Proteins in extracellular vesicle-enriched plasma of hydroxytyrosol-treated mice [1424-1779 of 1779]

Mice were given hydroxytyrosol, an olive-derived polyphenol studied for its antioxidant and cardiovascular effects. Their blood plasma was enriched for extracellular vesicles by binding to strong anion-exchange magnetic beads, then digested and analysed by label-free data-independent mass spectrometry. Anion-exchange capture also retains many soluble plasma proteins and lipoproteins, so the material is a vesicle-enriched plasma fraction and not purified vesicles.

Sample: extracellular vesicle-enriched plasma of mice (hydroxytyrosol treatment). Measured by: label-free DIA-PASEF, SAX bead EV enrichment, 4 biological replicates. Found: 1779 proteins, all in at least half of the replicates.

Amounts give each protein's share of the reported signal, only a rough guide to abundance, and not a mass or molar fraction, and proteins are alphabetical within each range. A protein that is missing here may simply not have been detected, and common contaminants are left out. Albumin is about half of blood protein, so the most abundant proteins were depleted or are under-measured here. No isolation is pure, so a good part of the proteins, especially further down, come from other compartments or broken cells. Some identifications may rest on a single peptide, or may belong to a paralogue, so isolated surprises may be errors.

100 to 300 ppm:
* Acaa1a 3-ketoacyl-CoA thiolase A, peroxisomal	usual location: peroxisome
* Acat2 Acetyl-CoA acetyltransferase, cytosolic	usual location: cytoplasm and cytosol
* Acsl1 Long-chain-fatty-acid--CoA ligase 1	usual location: mitochondrion and peroxisome
* Acsl5 Long-chain-fatty-acid--CoA ligase 5	usual location: mitochondrion and endoplasmic reticulum
* Adam17 Disintegrin and metalloproteinase domain-containing protein 17	usual location: cell membrane and secreted
* Ahsa1 Activator of 90 kDa heat shock protein ATPase homolog 1	usual location: cytoplasm and cytosol
* Ak1 Adenylate kinase isoenzyme 1	usual location: cytoplasm
* Anxa6 Annexin A6	usual location: cytoplasm and melanosome
* Ap2b1 AP-2 complex subunit beta	usual location: cell membrane and membrane
* Ap2m1 AP-2 complex subunit mu	usual location: cell membrane and membrane
* Arap1 Arf-GAP with Rho-GAP domain, ANK repeat and PH domain-containing protein 1	usual location: cytoplasm and Golgi
* Atg4b Cysteine protease ATG4B	usual location: cytoplasm and cytosol
* Atp1b1 Sodium/potassium-transporting ATPase subunit beta-1	usual location: cell membrane and apical cell membrane
* Atp5if1 ATPase inhibitor, mitochondrial	usual location: mitochondrion
* Atp6v0d1 V-type proton ATPase subunit d 1	usual location: membrane and lysosome
* Bpgm Bisphosphoglycerate mutase
* C1s2 Complement C1s-1 subcomponent	usual location: secreted and cell surface
* Cad Multifunctional protein CAD	usual location: cytoplasm and nucleus
* Capn5 Calpain-5
* Casp3 Caspase-3	usual location: cytoplasm
* Cd226 CD226 antigen	usual location: cell membrane
* Cdh13 Cadherin-13	usual location: cell membrane and cytoplasm
* Chil3 Chitinase-like protein 3	usual location: secreted and rough endoplasmic reticulum lumen
* Chl1 Neural cell adhesion molecule L1-like protein	usual location: cell membrane and secreted
* Cisd2 CDGSH iron-sulfur domain-containing protein 2	usual location: endoplasmic reticulum and mitochondrion
* Cltb Clathrin light chain B	usual location: cytoplasmic vesicle membrane and membrane
* Cmpk1 UMP-CMP kinase	usual location: nucleus and cytoplasm
* Col11a1 Collagen alpha-1(XI) chain	usual location: secreted and extracellular space
* Col9a1 Collagen alpha-1(IX) chain	usual location: secreted and extracellular space
* Cox7a1 Cytochrome c oxidase subunit 7A1, mitochondrial	usual location: mitochondrion
* Cox7a2 Cytochrome c oxidase subunit 7A2, mitochondrial	usual location: mitochondrion
* Csk Tyrosine-protein kinase CSK	usual location: cytoplasm and cell membrane
* Cyb5r3 NADH-cytochrome b5 reductase 3	usual location: endoplasmic reticulum and mitochondrion
* Cycs Cytochrome c, somatic	usual location: mitochondrion
* Dad1 Dolichyl-diphosphooligosaccharide--protein glycosyltransferase subunit DAD1	usual location: endoplasmic reticulum
* Ddx17 Probable ATP-dependent RNA helicase DDX17	usual location: nucleus and nucleolus
* Dip2b Disco-interacting protein 2 homolog B	usual location: cell projection and dendrite
* Dnaja1 DnaJ homolog subfamily A member 1	usual location: membrane and cytoplasm
* Dnajb2 DnaJ homolog subfamily B member 2	usual location: cytoplasm and nucleus
* Dnajb4 DnaJ homolog subfamily B member 4	usual location: cytoplasm and cell membrane
* Dynlrb1 Dynein light chain roadblock-type 1	usual location: cytoplasm and cytoskeleton
* Eif2b5 Translation initiation factor eIF2B subunit epsilon	usual location: cytoplasm and cytosol
* Eif3m Eukaryotic translation initiation factor 3 subunit M	usual location: cytoplasm
* Eif6 Eukaryotic translation initiation factor 6	usual location: cytoplasm and nucleus
* Extl2 Exostosin-like 2	usual location: endoplasmic reticulum
* Fasn Fatty acid synthase	usual location: cytoplasm and melanosome
* Fh Fumarate hydratase, mitochondrial	usual location: mitochondrion and cytoplasm
* Fkbp1a Peptidyl-prolyl cis-trans isomerase FKBP1A	usual location: cytoplasm and cytosol
* Fv4 Retrovirus-related Env polyprotein from Fv-4 locus
* Gba1 Lysosomal acid glucosylceramidase	usual location: lysosome
* Ggct Gamma-glutamylcyclotransferase
* Glo1 Lactoylglutathione lyase
* Glud1 Glutamate dehydrogenase 1, mitochondrial	usual location: mitochondrion and endoplasmic reticulum
* Gmpr GMP reductase 1
* Gphn Gephyrin	usual location: postsynaptic cell membrane and cell membrane
* Gpihbp1 Glycosylphosphatidylinositol-anchored high density lipoprotein-binding protein 1	usual location: apical cell membrane and basolateral cell membrane
* Grb2 Growth factor receptor-bound protein 2	usual location: nucleus and cytoplasm
* H2-Ab1 H-2 class II histocompatibility antigen, A-D beta chain	usual location: membrane
* Hapln3 Hyaluronan and proteoglycan link protein 3	usual location: secreted and extracellular space
* Hbb-bh0/Hbb-bh1 Hemoglobin subunit beta-H0
* Heph Hephaestin	usual location: basolateral cell membrane
* Hmgb3 High mobility group protein B3	usual location: nucleus and chromosome
* Hnrnpm Heterogeneous nuclear ribonucleoprotein M	usual location: nucleus
* Hsd17b4 Peroxisomal multifunctional enzyme type 2	usual location: peroxisome
* Hspa1a/Hspa1b Heat shock 70 kDa protein 1A	usual location: cytoplasm and nucleus
* Impdh2 Inosine-5'-monophosphate dehydrogenase 2	usual location: cytoplasm and nucleus
* Iqgap1 Ras GTPase-activating-like protein IQGAP1	usual location: cell membrane and nucleus
* Khsrp Far upstream element-binding protein 2	usual location: nucleus and cytoplasm
* Lamc3 Laminin subunit gamma-3	usual location: secreted and extracellular space
* Lrrc32 Transforming growth factor beta activator LRRC32	usual location: cell membrane and cell surface
* M6pr Cation-dependent mannose-6-phosphate receptor	usual location: lysosome
* Map4 Microtubule-associated protein 4	usual location: cytoplasm and cytoskeleton
* Marcks Myristoylated alanine-rich C-kinase substrate	usual location: cell membrane and cytoplasm
* Mat2a S-adenosylmethionine synthase isoform type-2
* Mcm3 DNA replication licensing factor MCM3	usual location: nucleus and chromosome
* Mgst3 Glutathione S-transferase 3, mitochondrial	usual location: mitochondrion
* Mmrn2 Multimerin-2	usual location: secreted and extracellular space
* Myl2 Myosin regulatory light chain 2, ventricular/cardiac muscle isoform	usual location: cytoplasm and myofibril
* Myo18a Unconventional myosin-XVIIIa	usual location: Golgi and cytoplasm
* Ndufa10 NADH dehydrogenase [ubiquinone] 1 alpha subcomplex subunit 10, mitochondrial	usual location: mitochondrion
* Ndufa2 NADH dehydrogenase [ubiquinone] 1 alpha subcomplex subunit 2	usual location: mitochondrion
* Ndufa6 NADH dehydrogenase [ubiquinone] 1 alpha subcomplex subunit 6	usual location: mitochondrion
* Ndufs2 NADH dehydrogenase [ubiquinone] iron-sulfur protein 2, mitochondrial	usual location: mitochondrion
* Ndufs7 NADH dehydrogenase [ubiquinone] iron-sulfur protein 7, mitochondrial	usual location: mitochondrion
* Ndufs8 NADH dehydrogenase [ubiquinone] iron-sulfur protein 8, mitochondrial	usual location: mitochondrion
* Ndufv1 NADH dehydrogenase [ubiquinone] flavoprotein 1, mitochondrial	usual location: mitochondrion
* Nnt NAD(P) transhydrogenase, mitochondrial	usual location: mitochondrion
* Oxsr1 Serine/threonine-protein kinase OSR1	usual location: cytoplasm
* P01634 Ig kappa chain V-V region MOPC 21
* P01741 Ig heavy chain V region
* P10404 MLV-related proviral Env polyprotein	usual location: virion membrane and cell membrane
* Pafah1b1 Platelet-activating factor acetylhydrolase IB subunit beta	usual location: cytoplasm and cytoskeleton
* Pafah1b2 Platelet-activating factor acetylhydrolase IB subunit alpha2	usual location: cytoplasm
* Pelo Protein pelota homolog	usual location: cytoplasm
* Pfdn2 Prefoldin subunit 2	usual location: nucleus and cytoplasm
* Pitpna Phosphatidylinositol transfer protein alpha isoform	usual location: cytoplasm and nucleus
* Plac8 Placenta-specific gene 8 protein
* Plcg2 1-phosphatidylinositol 4,5-bisphosphate phosphodiesterase gamma-2	usual location: membrane raft
* Pls3 Plastin-3	usual location: cytoplasm
* Plxna4 Plexin-A4	usual location: cell membrane
* Podxl Podocalyxin	usual location: apical cell membrane and cell projection
* Ppm1f Protein phosphatase 1F
* Prkcq Protein kinase C theta type	usual location: cytoplasm and cell membrane
* Prtn3 Myeloblastin	usual location: lysosome and secreted
* Prxl2a Peroxiredoxin-like 2A	usual location: cytoplasm and secreted
* Psapl1 Proactivator polypeptide-like 1	usual location: secreted
* Psmd9 26S proteasome non-ATPase regulatory subunit 9
* Ptpn1 Tyrosine-protein phosphatase non-receptor type 1	usual location: endoplasmic reticulum
* Ptprf Receptor-type tyrosine-protein phosphatase F	usual location: membrane
* Pygb Glycogen phosphorylase, brain form
* Rab35 Ras-related protein Rab-35	usual location: cell membrane and membrane
* Rap2b Ras-related protein Rap-2b	usual location: recycling endosome membrane
* Rasgrp2 RAS guanyl-releasing protein 2	usual location: cytoplasm and cytosol
* Rexo2 Oligoribonuclease, mitochondrial	usual location: mitochondrion and cytoplasm
* Rfx3 Transcription factor RFX3	usual location: nucleus
* Rhag Ammonium transporter Rh type A	usual location: membrane
* Rnf14 E3 ubiquitin-protein ligase RNF14	usual location: cytoplasm and nucleus
* Rpl27a Large ribosomal subunit protein uL15	usual location: cytoplasm
* Rpl28 Large ribosomal subunit protein eL28	usual location: cytoplasm
* Rpl5 Large ribosomal subunit protein uL18	usual location: cytoplasm and nucleus
* Rps10 Small ribosomal subunit protein eS10	usual location: cytoplasm and nucleus
* Rps14 Small ribosomal subunit protein uS11	usual location: cytoplasm and nucleus
* Rps17 Small ribosomal subunit protein eS17	usual location: cytoplasm and nucleus
* Rps25 Small ribosomal subunit protein eS25	usual location: cytoplasm
* Rps26 Small ribosomal subunit protein eS26	usual location: cytoplasm and cytosol
* Rps5 Small ribosomal subunit protein uS7	usual location: cytoplasm and nucleus
* S100a1 Protein S100-A1	usual location: cytoplasm and sarcoplasmic reticulum
* Saal1 Protein SAAL1	usual location: nucleus
* Sbp Prostatic spermine-binding protein
* Scamp2 Secretory carrier-associated membrane protein 2	usual location: Golgi and recycling endosome membrane
* Sec61a1 Protein transport protein Sec61 subunit alpha isoform 1	usual location: endoplasmic reticulum
* Selenbp1/Selenbp2 Methanethiol oxidase	usual location: nucleus and cytoplasm
* Septin2 Septin-2	usual location: cytoplasm and cytoskeleton
* Septin9 Septin-9	usual location: cytoplasm and cytoskeleton
* Serpini1 Neuroserpin	usual location: secreted and cytoplasmic vesicle
* Sftpb Pulmonary surfactant-associated protein B	usual location: secreted and extracellular space
* Sord Sorbitol dehydrogenase	usual location: mitochondrion and cell projection
* Sort1 Sortilin	usual location: Golgi and endosome membrane
* Srsf3 Serine/arginine-rich splicing factor 3	usual location: nucleus and cytoplasm
* Stx11 Syntaxin-11	usual location: membrane and Golgi
* Suclg1 Succinate--CoA ligase [ADP/GDP-forming] subunit alpha, mitochondrial	usual location: mitochondrion
* Supt16h FACT complex subunit SPT16	usual location: nucleus and chromosome
* Surf4 Surfeit locus protein 4	usual location: endoplasmic reticulum and Golgi
* Syap1 Synapse-associated protein 1	usual location: cytoplasm and perinuclear region
* Taldo1 Transaldolase	usual location: nucleus and cytoplasm
* Taok3 Serine/threonine-protein kinase TAO3	usual location: cytoplasm and cell membrane
* Tap2 Antigen peptide transporter 2	usual location: endoplasmic reticulum
* Tbc1d17 TBC1 domain family member 17	usual location: cytoplasmic vesicle and autophagosome
* Tbxas1 Thromboxane-A synthase	usual location: endoplasmic reticulum
* Tgfb1i1 Transforming growth factor beta-1-induced transcript 1 protein	usual location: cell junction and focal adhesion
* Tgoln1 Trans-Golgi network integral membrane protein 1	usual location: cell membrane and Golgi
* Tmed10 Transmembrane emp24 domain-containing protein 10	usual location: endoplasmic reticulum and Golgi
* Tnfaip6 Tumor necrosis factor-inducible gene 6 protein	usual location: secreted
* Tnik Traf2 and NCK-interacting protein kinase	usual location: nucleus and cytoplasm
* Trappc3 Trafficking protein particle complex subunit 3	usual location: Golgi and endoplasmic reticulum
* Tsc22d4 TSC22 domain family protein 4	usual location: nucleus and cytoplasm
* Ttll12 Tubulin--tyrosine ligase-like protein 12	usual location: cytoplasm and midbody
* Tubb3 Tubulin beta-3 chain	usual location: cytoplasm and cytoskeleton
* Uba5 Ubiquitin-like modifier-activating enzyme 5	usual location: cytoplasm and nucleus
* Ubash3b Ubiquitin-associated and SH3 domain-containing protein B	usual location: cytoplasm and nucleus
* Ube2n Ubiquitin-conjugating enzyme E2 N	usual location: nucleus and cytoplasm
* Uqcrh Cytochrome b-c1 complex subunit 6, mitochondrial	usual location: mitochondrion
* Usp4 Ubiquitin carboxyl-terminal hydrolase 4	usual location: cytoplasm and nucleus
* Vasp Vasodilator-stimulated phosphoprotein	usual location: cytoplasm and cytoskeleton
* Vav1 Proto-oncogene vav
* Vps28 Vacuolar protein sorting-associated protein 28 homolog	usual location: cell membrane and late endosome membrane
* Vta1 Vacuolar protein sorting-associated protein VTA1 homolog	usual location: cytoplasm and endosome membrane
* Wasl Actin nucleation-promoting factor WASL	usual location: cytoplasm and cytoskeleton
* Wdr77 Methylosome protein WDR77	usual location: nucleus and cytoplasm

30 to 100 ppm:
* Acly ATP-citrate synthase	usual location: cytoplasm and cytosol
* Acp1 Low molecular weight phosphotyrosine protein phosphatase	usual location: cytoplasm
* Adgrg1 Adhesion G-protein coupled receptor G1	usual location: cell membrane and secreted
* Aifm1 Apoptosis-inducing factor 1, mitochondrial	usual location: mitochondrion and cytoplasm
* Ak2 Adenylate kinase 2, mitochondrial	usual location: mitochondrion
* Akt1s1 Proline-rich AKT1 substrate 1	usual location: cytoplasm and cytosol
* Aldh1a1 Aldehyde dehydrogenase 1A1	usual location: cytoplasm and cytosol
* Alox8 Polyunsaturated fatty acid lipoxygenase ALOX8	usual location: cytoplasm and cytosol
* Ankrd13a Ankyrin repeat domain-containing protein 13A	usual location: cell membrane and late endosome
* Anxa3 Annexin A3
* Ap2a1 AP-2 complex subunit alpha-1	usual location: cell membrane and membrane
* Arl6ip5 PRA1 family protein 3	usual location: endoplasmic reticulum and cell membrane
* Armc6 Armadillo repeat-containing protein 6
* Atg7 Ubiquitin-like modifier-activating enzyme ATG7	usual location: cytoplasm and preautophagosomal structure
* Atp2c1 Calcium-transporting ATPase type 2C member 1	usual location: Golgi
* Atp6v1e1 V-type proton ATPase subunit E 1	usual location: apical cell membrane and cytoplasmic vesicle
* Atp6v1h V-type proton ATPase subunit H	usual location: cytoplasmic vesicle and clathrin-coated vesicle membrane
* Basp1 Brain acid soluble protein 1	usual location: cell membrane and cell projection
* Bax Apoptosis regulator BAX	usual location: mitochondrion and cytoplasm
* Bcl2l13 Bcl-2-like protein 13	usual location: mitochondrion
* C1qbp Complement component 1 Q subcomponent-binding protein, mitochondrial	usual location: mitochondrion and nucleus
* Cadm1 Cell adhesion molecule 1	usual location: cell membrane and synaptic cell membrane
* Cap2 Adenylyl cyclase-associated protein 2	usual location: cell membrane
* Ccar1 Cell division cycle and apoptosis regulator protein 1	usual location: cytoplasm and perinuclear region
* Ccdc43 Coiled-coil domain-containing protein 43
* Ccdc6 Coiled-coil domain-containing protein 6	usual location: cytoplasm and cytoskeleton
* Cd300lg CMRF35-like molecule 9	usual location: apical cell membrane and basolateral cell membrane
* Cd55 Complement decay-accelerating factor, GPI-anchored	usual location: cell membrane
* Cdh6 Cadherin-6	usual location: cell membrane
* Cela1 Chymotrypsin-like elastase family member 1	usual location: secreted
* Cilp2 Cartilage intermediate layer protein 2	usual location: secreted and extracellular space
* Ckmt2 Creatine kinase S-type, mitochondrial	usual location: mitochondrion
* Cnp 2',3'-cyclic-nucleotide 3'-phosphodiesterase	usual location: membrane and melanosome
* Cnpy2 Protein canopy homolog 2	usual location: endoplasmic reticulum
* Cotl1 Coactosin-like protein	usual location: cytoplasm and cytoskeleton
* Cpa4 Carboxypeptidase A4	usual location: secreted
* Cpe Carboxypeptidase E	usual location: cytoplasmic vesicle and secretory vesicle
* Cpne1 Copine-1	usual location: nucleus and cytoplasm
* Cpt2 Carnitine O-palmitoyltransferase 2, mitochondrial	usual location: mitochondrion
* Cracd Capping protein-inhibiting regulator of actin dynamics	usual location: cytoplasm and cytosol
* Ctbp1 C-terminal-binding protein 1	usual location: cytoplasm and nucleus
* Cyfip1 Cytoplasmic FMR1-interacting protein 1	usual location: cytoplasm and perinuclear region
* Decr1 2,4-dienoyl-CoA reductase [(3E)-enoyl-CoA-producing], mitochondrial	usual location: mitochondrion
* Dera Deoxyribose-phosphate aldolase	usual location: cytoplasm and cytoplasmic granule
* Dusp3 Dual specificity protein phosphatase 3	usual location: nucleus and cytoplasm
* Dync1h1 Cytoplasmic dynein 1 heavy chain 1	usual location: cytoplasm and cytoskeleton
* Dync1li2 Cytoplasmic dynein 1 light intermediate chain 2	usual location: cytoplasm and cytoskeleton
* Edc4 Enhancer of mRNA-decapping protein 4	usual location: cytoplasm and p-body
* Eif4b Eukaryotic translation initiation factor 4B
* Enpp7/Enpp4 Ectonucleotide pyrophosphatase/phosphodiesterase family member 7	usual location: cell membrane
* Esam Endothelial cell-selective adhesion molecule	usual location: cell junction and adherens junction
* F11 Coagulation factor XI	usual location: secreted
* Fcho2 F-BAR domain only protein 2	usual location: membrane and clathrin-coated pit
* Fn3krp Ketosamine-3-kinase
* Fnbp4 Formin-binding protein 4
* Fth1 Ferritin heavy chain	usual location: cytoplasm and cytoplasmic vesicle
* Fto Alpha-ketoglutarate-dependent dioxygenase FTO	usual location: nucleus and cytoplasm
* Gabarapl2 Gamma-aminobutyric acid receptor-associated protein-like 2	usual location: cytoplasmic vesicle and autophagosome
* Get4 Golgi to ER traffic protein 4 homolog	usual location: cytoplasm and cytosol
* Ghrl Appetite-regulating hormone	usual location: secreted
* Gid8 Glucose-induced degradation protein 8 homolog	usual location: cytoplasm and nucleus
* Glipr2 Golgi-associated plant pathogenesis-related protein 1	usual location: Golgi
* Gnai3 Guanine nucleotide-binding protein G(i) subunit alpha-3	usual location: cytoplasm and cell membrane
* Gucy1b1 Guanylate cyclase soluble subunit beta-1	usual location: cytoplasm
* Gys1 Glycogen [starch] synthase, muscle
* Hadh Hydroxyacyl-coenzyme A dehydrogenase, mitochondrial	usual location: mitochondrion and nucleus
* Hnrnpf Heterogeneous nuclear ribonucleoprotein F	usual location: nucleus and nucleoplasm
* Homer3 Homer protein homolog 3	usual location: cytoplasm and postsynaptic density
* Hpcal1 Hippocalcin-like protein 1	usual location: membrane
* Hpn Serine protease hepsin	usual location: apical cell membrane and cell membrane
* Hspa2 Heat shock-related 70 kDa protein 2	usual location: cytoplasm and cytoskeleton
* Ifitm3 Interferon-induced transmembrane protein 3	usual location: cell membrane and late endosome membrane
* Impa1 Inositol monophosphatase 1	usual location: cytoplasm
* Ipo4 Importin-4	usual location: cytoplasm and nucleus
* Isg15 Ubiquitin-like protein ISG15	usual location: cytoplasm and secreted
* Isoc1 Isochorismatase domain-containing protein 1
* Itgb4 Integrin beta-4	usual location: cell membrane and cell junction
* Kalrn Kalirin	usual location: cytoplasm and cytoskeleton
* Kcna3 Potassium voltage-gated channel subfamily A member 3	usual location: cell membrane
* Kel Kell blood group glycoprotein homolog	usual location: cell membrane
* Khdrbs1 KH domain-containing, RNA-binding, signal transduction-associated protein 1	usual location: nucleus and cytoplasm
* Kif2a Kinesin-like protein KIF2A	usual location: cytoplasm and cytoskeleton
* Kpna6 Importin subunit alpha-7	usual location: cytoplasm
* Lat Linker for activation of T-cells family member 1	usual location: cell membrane
* Lgals3 Galectin-3	usual location: cytoplasm and nucleus
* Lgals7 Galectin-7	usual location: cytoplasm and nucleus
* Lrrfip1 Leucine-rich repeat flightless-interacting protein 1	usual location: nucleus and cytoplasm
* Lyz2 Lysozyme C-2	usual location: secreted
* Mal2 Protein MAL2	usual location: cell membrane and apical cell membrane
* Me1 NADP-dependent malic enzyme	usual location: cytoplasm
* Mgat1 Alpha-1,3-mannosyl-glycoprotein 2-beta-N-acetylglucosaminyltransferase	usual location: Golgi and cytoplasm
* Mindy1 Ubiquitin carboxyl-terminal hydrolase MINDY-1
* Mob1b/Mob1a MOB kinase activator 1B	usual location: cytoplasm and nucleus
* Mpst 3-mercaptopyruvate sulfurtransferase	usual location: cytoplasm and mitochondrion
* Mrpl12 Large ribosomal subunit protein bL12m	usual location: mitochondrion
* Mthfd1l Monofunctional C1-tetrahydrofolate synthase, mitochondrial	usual location: mitochondrion
* Nae1 NEDD8-activating enzyme E1 regulatory subunit	usual location: cell membrane
* Ncstn Nicastrin	usual location: membrane and cytoplasmic vesicle membrane
* Ndufv2 NADH dehydrogenase [ubiquinone] flavoprotein 2, mitochondrial	usual location: mitochondrion
* Nedd4 E3 ubiquitin-protein ligase NEDD4	usual location: cytoplasm and nucleus
* Nlrx1 NLR family member X1	usual location: mitochondrion
* Nme1 Nucleoside diphosphate kinase A	usual location: cytoplasm and nucleus
* Nomo1 BOS complex subunit NOMO1	usual location: endoplasmic reticulum
* Nt5c3a Cytosolic 5'-nucleotidase 3A	usual location: cytoplasm
* Nudt21 Cleavage and polyadenylation specificity factor subunit 5	usual location: nucleus and cytoplasm
* Nup93 Nuclear pore complex protein Nup93	usual location: nucleus and nuclear pore complex
* Osbp Oxysterol-binding protein 1	usual location: cytoplasm and cytosol
* Ovgp1 Oviduct-specific glycoprotein	usual location: cytoplasmic vesicle and secretory vesicle
* P01629 Ig kappa chain V-II region 2S1.3
* Pc Pyruvate carboxylase, mitochondrial	usual location: mitochondrion
* Pck2 Phosphoenolpyruvate carboxykinase [GTP], mitochondrial	usual location: mitochondrion
* Pdcd6 Programmed cell death protein 6	usual location: endoplasmic reticulum and cytoplasmic vesicle
* Pdlim5 PDZ and LIM domain protein 5	usual location: postsynaptic density and presynapse
* Pgls 6-phosphogluconolactonase	usual location: cytoplasm
* Pgm2 Phosphopentomutase	usual location: cytoplasm and cytosol
* Pip4k2a Phosphatidylinositol 5-phosphate 4-kinase type-2 alpha	usual location: cell membrane and nucleus
* Pithd1 PITH domain-containing protein 1	usual location: cytoplasm
* Pitpnm1 Membrane-associated phosphatidylinositol transfer protein 1	usual location: cytoplasm and Golgi
* Pls1 Plastin-1	usual location: cytoplasm and cell projection
* Polr2g DNA-directed RNA polymerase II subunit RPB7	usual location: nucleus
* Por NADPH--cytochrome P450 reductase	usual location: endoplasmic reticulum
* Ppa1 Inorganic pyrophosphatase	usual location: cytoplasm
* Ppme1 Protein phosphatase methylesterase 1
* Prkag1 5'-AMP-activated protein kinase subunit gamma-1
* Prkar1a cAMP-dependent protein kinase type I-alpha regulatory subunit	usual location: cell membrane
* Prss23 Serine protease 23	usual location: secreted
* Prune1 Exopolyphosphatase PRUNE1	usual location: cytoplasm and nucleus
* Psmf1 Proteasome inhibitor PI31 subunit	usual location: cytoplasm and endoplasmic reticulum
* Ptk2b Protein-tyrosine kinase 2-beta	usual location: cytoplasm and perinuclear region
* Rab38 Ras-related protein Rab-38	usual location: cell membrane and cytoplasmic vesicle
* Rab3gap1 Rab3 GTPase-activating protein catalytic subunit	usual location: cytoplasm and endoplasmic reticulum
* Rab3gap2 Rab3 GTPase-activating protein non-catalytic subunit	usual location: cytoplasm and endoplasmic reticulum
* Rab5a Ras-related protein Rab-5A	usual location: cell membrane and early endosome membrane
* Rab5b Ras-related protein Rab-5B	usual location: cell membrane and early endosome membrane
* Rnh1 Ribonuclease inhibitor	usual location: cytoplasm and nucleus
* Rp2 Protein XRP2	usual location: cell membrane and cell projection
* Rpl13 Large ribosomal subunit protein eL13	usual location: cytoplasm
* Rpl3 Large ribosomal subunit protein uL3	usual location: nucleus and nucleolus
* Rps11 Small ribosomal subunit protein uS17	usual location: cytoplasm and nucleus
* Rragd Ras-related GTP-binding protein D	usual location: cytoplasm and nucleus
* Rrbp1 Ribosome-binding protein 1	usual location: endoplasmic reticulum
* S100a8 Protein S100-A8	usual location: secreted and cytoplasm
* Sars1 Serine--tRNA ligase, cytoplasmic	usual location: cytoplasm and nucleus
* Sdr9c7 Short-chain dehydrogenase/reductase family 9C member 7	usual location: cytoplasm
* Sec11c Signal peptidase complex catalytic subunit SEC11C	usual location: endoplasmic reticulum
* Sec61g Protein transport protein Sec61 subunit gamma	usual location: endoplasmic reticulum
* Septin11 Septin-11	usual location: cytoplasm and cytoskeleton
* Sfrp1 Secreted frizzled-related protein 1	usual location: secreted
* Slc25a24 Mitochondrial adenyl nucleotide antiporter SLC25A24	usual location: mitochondrion
* Slc29a1 Equilibrative nucleoside transporter 1	usual location: basolateral cell membrane and apical cell membrane
* Slc44a2 Choline transporter-like protein 2	usual location: cell membrane and mitochondrion
* Slc6a4 Sodium-dependent serotonin transporter	usual location: cell membrane and endomembrane system
* Smarcc1 SWI/SNF complex subunit SMARCC1	usual location: nucleus and cytoplasm
* Smarce1 SWI/SNF-related matrix-associated actin-dependent regulator of chromatin subfamily E member 1	usual location: nucleus
* Snd1 Staphylococcal nuclease domain-containing protein 1	usual location: cytoplasm and nucleus
* Snrnp27 U4/U6.U5 small nuclear ribonucleoprotein 27 kDa protein	usual location: nucleus
* Snrpd1 Small nuclear ribonucleoprotein Sm D1	usual location: cytoplasm and cytosol
* Snrpd2 Small nuclear ribonucleoprotein Sm D2	usual location: cytoplasm and cytosol
* Snrpf Small nuclear ribonucleoprotein F	usual location: cytoplasm and cytosol
* Snx9 Sorting nexin-9	usual location: cytoplasmic vesicle membrane and cell membrane
* Srrt Serrate RNA effector molecule homolog	usual location: nucleus and nucleoplasm
* Ssrp1 FACT complex subunit SSRP1	usual location: nucleus and chromosome
* Stat3 Signal transducer and activator of transcription 3	usual location: cytoplasm and nucleus
* Steap3 Metalloreductase STEAP3	usual location: endosome membrane
* Stxbp5 Syntaxin-binding protein 5	usual location: cytoplasm and cell membrane
* Timm13 Mitochondrial import inner membrane translocase subunit Tim13	usual location: mitochondrion
* Timm50 Mitochondrial import inner membrane translocase subunit TIM50	usual location: mitochondrion
* Tjp2 Tight junction protein 2	usual location: cell junction and adherens junction
* Tmem123 Porimin	usual location: membrane
* Tmem40 Transmembrane protein 40	usual location: membrane
* Tollip Toll-interacting protein	usual location: cytoplasm and endosome
* Trpc6 Short transient receptor potential channel 6	usual location: cell membrane
* Tspan14 Tetraspanin-14	usual location: cell membrane
* Tst Thiosulfate sulfurtransferase	usual location: mitochondrion
* Twf1 Twinfilin-1	usual location: cytoplasm and cytoskeleton
* Txndc5 Thioredoxin domain-containing protein 5	usual location: endoplasmic reticulum
* U2surp U2 snRNP-associated SURP motif-containing protein	usual location: nucleus
* Ube2i SUMO-conjugating enzyme UBC9	usual location: nucleus and cytoplasm
* Unc13d Protein unc-13 homolog D	usual location: cytoplasm and membrane
* Usp7 Ubiquitin carboxyl-terminal hydrolase 7	usual location: nucleus and cytoplasm
* Vars1 Valine--tRNA ligase
* Vps26b Vacuolar protein sorting-associated protein 26B	usual location: cytoplasm and membrane
* Vps4a Vacuolar protein sorting-associated protein 4A	usual location: late endosome membrane and midbody
* Wdr37 WD repeat-containing protein 37	usual location: cytoplasm and nucleus
* Wnk1 Serine/threonine-protein kinase WNK1	usual location: cytoplasm and nucleus
* Xpnpep1 Xaa-Pro aminopeptidase 1	usual location: cytoplasm and cytosol

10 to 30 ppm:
* Ppl Periplakin	usual location: cell junction and desmosome